== RPS7, Small ribosomal subunit protein eS7 in Oryza sativa ==

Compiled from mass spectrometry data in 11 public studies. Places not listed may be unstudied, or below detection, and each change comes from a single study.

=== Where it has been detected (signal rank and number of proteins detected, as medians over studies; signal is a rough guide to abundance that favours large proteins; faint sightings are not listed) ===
* seed; rank 440 of 6000 (1 study)
* cultured cells; rank 300 of 1900 (1 study)
* shoot (Oryza sativa with Rhizoctonia solani); rank 570 of 4300 (1 study)
* shoot; rank 610 of 4300 (1 study)
* seedling; rank 750 of 4200 (1 study)
* leaf; rank 860 of 4500 (6 studies, 480 to 1300)
* anther; rank 780 of 1700 (1 study)
* leaf (Oryza sativa with Magnaporthe oryzae); rank 1600 of 2300 (1 study)

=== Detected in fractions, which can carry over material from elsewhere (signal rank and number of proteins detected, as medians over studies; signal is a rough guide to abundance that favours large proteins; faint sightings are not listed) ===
* shoot, extracellular vesicles (Oryza sativa with Rhizoctonia solani); rank 400 of 3300 (1 study)
* shoot, extracellular vesicles; rank 470 of 3900 (1 study)
* etiolated seedling, plasma membrane; rank 390 of 1500 (1 study)
* leaf sheath, plasma membrane; rank 480 of 1900 (1 study)

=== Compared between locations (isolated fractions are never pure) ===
* seed vs leaf, in Oryza sativa: 2.7x higher (n=3)